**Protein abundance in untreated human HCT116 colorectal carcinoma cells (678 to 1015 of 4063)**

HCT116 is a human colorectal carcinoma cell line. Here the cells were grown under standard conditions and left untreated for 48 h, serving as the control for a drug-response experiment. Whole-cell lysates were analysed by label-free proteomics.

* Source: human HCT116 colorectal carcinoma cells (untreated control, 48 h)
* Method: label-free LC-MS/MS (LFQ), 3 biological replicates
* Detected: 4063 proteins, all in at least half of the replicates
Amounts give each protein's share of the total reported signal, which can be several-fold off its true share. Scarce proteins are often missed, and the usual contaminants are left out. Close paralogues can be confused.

| gene | share (%) | seen in |
| --- | --- | --- |
| NHERF1 | 0.023 | 3/3 |
| DPYSL2 | 0.023 | 3/3 |
| CYC1 | 0.023 | 3/3 |
| DIAPH1 | 0.023 | 3/3 |
| PRKAR1A | 0.023 | 3/3 |
| TOMM34 | 0.023 | 3/3 |
| CHORDC1 | 0.023 | 3/3 |
| PSMB7 | 0.023 | 3/3 |
| NUDT5 | 0.023 | 3/3 |
| FUBP3 | 0.023 | 3/3 |
| PSMD12 | 0.023 | 3/3 |
| RBM3 | 0.023 | 3/3 |
| ACO2 | 0.023 | 3/3 |
| CALU | 0.023 | 3/3 |
| S100A13 | 0.023 | 3/3 |
| NDUFA8 | 0.023 | 3/3 |
| ASPH | 0.023 | 3/3 |
| CKAP5 | 0.023 | 3/3 |
| DSTN | 0.023 | 3/3 |
| PRMT1 | 0.022 | 3/3 |
| CYB5R3 | 0.022 | 3/3 |
| PSME2 | 0.022 | 3/3 |
| RBBP7 | 0.022 | 3/3 |
| UBE2D3/UBE2D2 | 0.022 | 3/3 |
| RNPEP | 0.022 | 3/3 |
| SF3A3 | 0.022 | 3/3 |
| EIF4B | 0.022 | 3/3 |
| NSF | 0.022 | 3/3 |
| ECPAS | 0.022 | 3/3 |
| HNRNPUL2 | 0.022 | 3/3 |
| RFC2 | 0.022 | 3/3 |
| PDAP1 | 0.022 | 3/3 |
| RPL22 | 0.022 | 3/3 |
| RAC1 | 0.022 | 3/3 |
| SEPTIN7 | 0.022 | 3/3 |
| UPF1 | 0.022 | 3/3 |
| MTDH | 0.022 | 3/3 |
| BZW2 | 0.022 | 3/3 |
| UMPS | 0.022 | 3/3 |
| METAP2 | 0.022 | 3/3 |
| TRIM72 | 0.022 | 3/3 |
| UBE2L3 | 0.022 | 3/3 |
| SORD | 0.022 | 3/3 |
| ACIN1 | 0.022 | 3/3 |
| IDE | 0.022 | 3/3 |
| TRMT10C | 0.022 | 3/3 |
| FAT1 | 0.022 | 3/3 |
| SNRPF | 0.022 | 3/3 |
| ABCE1 | 0.022 | 3/3 |
| SEC22B | 0.022 | 3/3 |
| CSNK2A1/CSNK2A3 | 0.021 | 3/3 |
| GSN | 0.021 | 3/3 |
| CARS1 | 0.021 | 3/3 |
| NOP2 | 0.021 | 3/3 |
| SNRPA1 | 0.021 | 3/3 |
| UNC45A | 0.021 | 3/3 |
| SMC1A | 0.021 | 3/3 |
| KPNA3 | 0.021 | 3/3 |
| SNRPA | 0.021 | 3/3 |
| AP2B1 | 0.021 | 3/3 |
| NSFL1C | 0.021 | 3/3 |
| COPB2 | 0.021 | 3/3 |
| CTSD | 0.021 | 3/3 |
| DDX6 | 0.02 | 3/3 |
| RHOA | 0.02 | 3/3 |
| DDX19A | 0.02 | 3/3 |
| IL18 | 0.02 | 3/3 |
| CMPK1 | 0.02 | 3/3 |
| MAGEB2 | 0.02 | 3/3 |
| EIF1 | 0.02 | 3/3 |
| VPS35 | 0.02 | 3/3 |
| CAST | 0.02 | 3/3 |
| OTUB1 | 0.02 | 3/3 |
| RAB14 | 0.02 | 3/3 |
| EIF5 | 0.02 | 3/3 |
| DPP3 | 0.02 | 3/3 |
| DSG2 | 0.02 | 3/3 |
| SHTN1 | 0.02 | 3/3 |
| XRN2 | 0.02 | 3/3 |
| ITPA | 0.02 | 3/3 |
| TIMM44 | 0.02 | 3/3 |
| ELOB | 0.02 | 3/3 |
| CCDC47 | 0.02 | 3/3 |
| TARDBP | 0.02 | 3/3 |
| EIF2S2 | 0.02 | 3/3 |
| CIRBP | 0.02 | 3/3 |
| EIF3M | 0.02 | 3/3 |
| SRM | 0.02 | 3/3 |
| H3-7 | 0.02 | 3/3 |
| PCMT1 | 0.02 | 3/3 |
| COPE | 0.02 | 3/3 |
| LRRC47 | 0.02 | 3/3 |
| BAG2 | 0.02 | 3/3 |
| CTTN | 0.019 | 3/3 |
| ELOC | 0.019 | 3/3 |
| MTREX | 0.019 | 3/3 |
| GRSF1 | 0.019 | 3/3 |
| GPD2 | 0.019 | 3/3 |
| ANXA7 | 0.019 | 3/3 |
| UBE2I | 0.019 | 3/3 |
| EHD1 | 0.019 | 3/3 |
| DNM2 | 0.019 | 3/3 |
| GFPT1 | 0.019 | 3/3 |
| NUCB1 | 0.019 | 3/3 |
| H1-0 | 0.019 | 3/3 |
| CDC5L | 0.019 | 3/3 |
| UGP2 | 0.019 | 3/3 |
| ATP5F1C | 0.019 | 3/3 |
| PSMB2 | 0.019 | 3/3 |
| APEH | 0.019 | 3/3 |
| BTF3L4 | 0.019 | 3/3 |
| H2AC6/H2AC25/H2AC4 | 0.019 | 2/3 |
| SMC3 | 0.018 | 3/3 |
| SRSF6 | 0.018 | 3/3 |
| SARNP | 0.018 | 3/3 |
| ACTR1A | 0.018 | 3/3 |
| PSMD4 | 0.018 | 3/3 |
| U2AF1 | 0.018 | 3/3 |
| COX5B | 0.018 | 3/3 |
| CNPY2 | 0.018 | 3/3 |
| SRRT | 0.018 | 3/3 |
| ATXN2L | 0.018 | 3/3 |
| CDV3 | 0.018 | 3/3 |
| TPD52 | 0.018 | 3/3 |
| ATP5PF | 0.018 | 3/3 |
| SPR | 0.018 | 3/3 |
| GNL3 | 0.018 | 3/3 |
| RCN1 | 0.018 | 3/3 |
| NIBAN2 | 0.018 | 3/3 |
| IDH3B | 0.018 | 3/3 |
| PPP5C | 0.018 | 3/3 |
| UQCRFS1/UQCRFS1P1 | 0.018 | 3/3 |
| NPLOC4 | 0.018 | 3/3 |
| UBE2V2 | 0.018 | 3/3 |
| PAFAH1B2 | 0.018 | 3/3 |
| UBAP2L | 0.018 | 3/3 |
| NUP93 | 0.018 | 3/3 |
| CBX1 | 0.018 | 3/3 |
| PSMD14 | 0.018 | 3/3 |
| S100A10 | 0.018 | 3/3 |
| NIPSNAP1 | 0.018 | 3/3 |
| HNRNPUL1 | 0.018 | 3/3 |
| MYH14 | 0.018 | 3/3 |
| PDP1 | 0.018 | 3/3 |
| CSNK2A2 | 0.018 | 3/3 |
| MTHFD1L | 0.017 | 3/3 |
| UQCRH | 0.017 | 3/3 |
| SMARCA5 | 0.017 | 3/3 |
| RBM39 | 0.017 | 3/3 |
| WDR12 | 0.017 | 3/3 |
| PSPC1 | 0.017 | 3/3 |
| PYCR2 | 0.017 | 3/3 |
| EIF4E | 0.017 | 3/3 |
| NUP107 | 0.017 | 3/3 |
| PSMB3 | 0.017 | 3/3 |
| PSMB4 | 0.017 | 3/3 |
| COPS2 | 0.017 | 3/3 |
| AGPS | 0.017 | 3/3 |
| SDHA | 0.017 | 3/3 |
| LASP1 | 0.017 | 3/3 |
| ALDH7A1 | 0.017 | 3/3 |
| SNRNP70 | 0.017 | 3/3 |
| IARS2 | 0.017 | 3/3 |
| RPS26/RPS26P11 | 0.017 | 3/3 |
| ENO2 | 0.017 | 3/3 |
| HUWE1 | 0.017 | 3/3 |
| USP14 | 0.017 | 3/3 |
| BLMH | 0.017 | 3/3 |
| UBR4 | 0.017 | 3/3 |
| NPM3 | 0.017 | 3/3 |
| PREP | 0.017 | 3/3 |
| ERO1A | 0.017 | 3/3 |
| NUP62 | 0.017 | 3/3 |
| CNN3 | 0.016 | 3/3 |
| HPRT1 | 0.016 | 3/3 |
| ETF1 | 0.016 | 3/3 |
| FKBP5 | 0.016 | 3/3 |
| ACAT2 | 0.016 | 3/3 |
| ENOPH1 | 0.016 | 3/3 |
| FKBP1A | 0.016 | 3/3 |
| RPS24 | 0.016 | 3/3 |
| ERP44 | 0.016 | 3/3 |
| GTF2F1 | 0.016 | 3/3 |
| TFG | 0.016 | 3/3 |
| EPB41L2 | 0.016 | 3/3 |
| SLIRP | 0.016 | 3/3 |
| PABPC4 | 0.016 | 3/3 |
| TSN | 0.016 | 3/3 |
| RAB5C | 0.016 | 3/3 |
| DDX42 | 0.016 | 3/3 |
| RBP1 | 0.016 | 3/3 |
| TES | 0.016 | 3/3 |
| SLC16A3 | 0.016 | 3/3 |
| PPP3CA | 0.016 | 3/3 |
| RCN2 | 0.016 | 3/3 |
| CPSF6 | 0.016 | 3/3 |
| PSMB5 | 0.016 | 3/3 |
| G3BP2 | 0.016 | 3/3 |
| TAF15 | 0.016 | 3/3 |
| AIMP2 | 0.016 | 3/3 |
| FKBP3 | 0.016 | 3/3 |
| CORO1C | 0.016 | 3/3 |
| PPAT | 0.016 | 3/3 |
| SRSF9 | 0.016 | 3/3 |
| DNAJC8 | 0.016 | 3/3 |
| EIF3K | 0.016 | 3/3 |
| ATP1B3 | 0.016 | 3/3 |
| CAT | 0.016 | 3/3 |
| NUP155 | 0.016 | 3/3 |
| HNRNPH3 | 0.016 | 3/3 |
| IPO7 | 0.016 | 3/3 |
| TUBB6 | 0.016 | 3/3 |
| IRAK4 | 0.016 | 2/3 |
| MACF1 | 0.016 | 3/3 |
| MYO1C | 0.016 | 3/3 |
| GLRX3 | 0.015 | 3/3 |
| POLR2B | 0.015 | 3/3 |
| RAD23B | 0.015 | 3/3 |
| RAVER1 | 0.015 | 3/3 |
| AP2A1 | 0.015 | 3/3 |
| RPL18A | 0.015 | 3/3 |
| RALY | 0.015 | 3/3 |
| DNMT1 | 0.015 | 3/3 |
| CTPS1 | 0.015 | 3/3 |
| CLUH | 0.015 | 3/3 |
| MAP2K1 | 0.015 | 3/3 |
| AIFM1 | 0.015 | 3/3 |
| DNAJC7 | 0.015 | 3/3 |
| GALE | 0.015 | 3/3 |
| ADSS2 | 0.015 | 3/3 |
| SMC2 | 0.015 | 3/3 |
| IGF2BP2 | 0.015 | 3/3 |
| VPS4A | 0.015 | 3/3 |
| RPA3 | 0.015 | 3/3 |
| TCOF1 | 0.015 | 3/3 |
| DECR1 | 0.015 | 3/3 |
| TMOD3 | 0.015 | 3/3 |
| SMS | 0.015 | 3/3 |
| H1-2 | 0.015 | 3/3 |
| ACO1 | 0.015 | 3/3 |
| PAFAH1B3 | 0.015 | 3/3 |
| SART3 | 0.015 | 3/3 |
| LIMA1 | 0.015 | 3/3 |
| PRPF6 | 0.015 | 3/3 |
| MRPS27 | 0.015 | 3/3 |
| ABCF1 | 0.015 | 3/3 |
| MANF | 0.015 | 3/3 |
| CTBP1 | 0.015 | 3/3 |
| UBE2K | 0.015 | 3/3 |
| DTYMK | 0.015 | 3/3 |
| CLIC4 | 0.015 | 3/3 |
| DDX47 | 0.015 | 3/3 |
| NSUN2 | 0.015 | 3/3 |
| NOSIP | 0.015 | 3/3 |
| PFDN2 | 0.015 | 3/3 |
| IDH3A | 0.015 | 3/3 |
| NDUFA10 | 0.015 | 3/3 |
| UBA2 | 0.015 | 3/3 |
| TKFC | 0.015 | 3/3 |
| TXNDC17 | 0.015 | 3/3 |
| PMPCB | 0.015 | 3/3 |
| NAA10 | 0.015 | 3/3 |
| CSDE1 | 0.015 | 3/3 |
| COX6C | 0.014 | 3/3 |
| PLS3 | 0.014 | 3/3 |
| PPP1R8 | 0.014 | 3/3 |
| ALDH1B1 | 0.014 | 3/3 |
| CLTA | 0.014 | 3/3 |
| NLN | 0.014 | 3/3 |
| DDX24 | 0.014 | 3/3 |
| VPS4B | 0.014 | 3/3 |
| MYBBP1A | 0.014 | 3/3 |
| CORO1B | 0.014 | 3/3 |
| PXN | 0.014 | 3/3 |
| PSMD5 | 0.014 | 3/3 |
| ATP6V1E1 | 0.014 | 3/3 |
| DLST | 0.014 | 3/3 |
| RBM25 | 0.014 | 3/3 |
| SAP18 | 0.014 | 3/3 |
| VBP1 | 0.014 | 3/3 |
| ACTR2 | 0.014 | 3/3 |
| SEC23IP | 0.014 | 3/3 |
| SRP54 | 0.014 | 3/3 |
| CA2 | 0.014 | 3/3 |
| NAXE | 0.014 | 3/3 |
| SGTA | 0.014 | 3/3 |
| FAM3C | 0.014 | 3/3 |
| PGM1 | 0.014 | 3/3 |
| SRP9 | 0.014 | 3/3 |
| CCDC124 | 0.014 | 3/3 |
| RPL35A | 0.014 | 3/3 |
| CAPN1 | 0.014 | 3/3 |
| HYPK | 0.014 | 3/3 |
| GTF2F2 | 0.014 | 3/3 |
| GBF1 | 0.014 | 3/3 |
| PBK | 0.014 | 3/3 |
| EHD4 | 0.014 | 3/3 |
| LMAN1 | 0.014 | 3/3 |
| STK39 | 0.014 | 3/3 |
| SCP2 | 0.014 | 3/3 |
| RPL34 | 0.014 | 3/3 |
| PPFIBP1 | 0.014 | 3/3 |
| PPP2CA | 0.014 | 3/3 |
| PRPF4 | 0.014 | 3/3 |
| GDI1 | 0.014 | 3/3 |
| NPC2 | 0.014 | 3/3 |
| MAT2B | 0.014 | 3/3 |
| VAT1 | 0.014 | 3/3 |
| UBA6 | 0.014 | 3/3 |
| ELAC2 | 0.014 | 3/3 |
| TSNAX | 0.014 | 3/3 |
| LRRFIP1 | 0.014 | 3/3 |
| RRM2 | 0.014 | 3/3 |
| CRIP1 | 0.014 | 3/3 |
| PDHB | 0.014 | 3/3 |
| ARPC1B | 0.013 | 3/3 |
| CSNK2B | 0.013 | 3/3 |
| XPNPEP1 | 0.013 | 3/3 |
| RBM8A | 0.013 | 3/3 |
| ANKLE2 | 0.013 | 3/3 |
| PSMD8 | 0.013 | 3/3 |
| SNX2 | 0.013 | 3/3 |
| RBM4 | 0.013 | 3/3 |
| SERPINB6 | 0.013 | 3/3 |
| CARHSP1 | 0.013 | 3/3 |
| CPS1 | 0.013 | 3/3 |
| PNN | 0.013 | 3/3 |
| MTPN | 0.013 | 3/3 |
| CROCC | 0.013 | 3/3 |
| SON | 0.013 | 3/3 |
| PCBD1 | 0.013 | 3/3 |
| ABCF2 | 0.013 | 3/3 |
| ARL3 | 0.013 | 3/3 |
| BUB3 | 0.013 | 3/3 |
| RDX | 0.013 | 3/3 |
| RO60 | 0.013 | 3/3 |
| DDX18 | 0.013 | 3/3 |
| TCEA1 | 0.013 | 3/3 |